== PADG_05081 (Aldehyde dehydrogenase) in Paracoccidioides brasiliensis ==

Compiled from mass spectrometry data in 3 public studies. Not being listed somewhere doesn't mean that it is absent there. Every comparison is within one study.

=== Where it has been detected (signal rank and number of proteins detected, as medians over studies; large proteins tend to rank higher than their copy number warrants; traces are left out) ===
yeast cells; rank 45 of 1200 (1 study)
cultured cells; rank 82 of 1000 (2 studies, 44 to 120)

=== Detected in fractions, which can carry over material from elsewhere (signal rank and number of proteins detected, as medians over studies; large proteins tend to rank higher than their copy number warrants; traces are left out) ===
cultured cells, extracellular vesicles; rank 4 of 660 (1 study)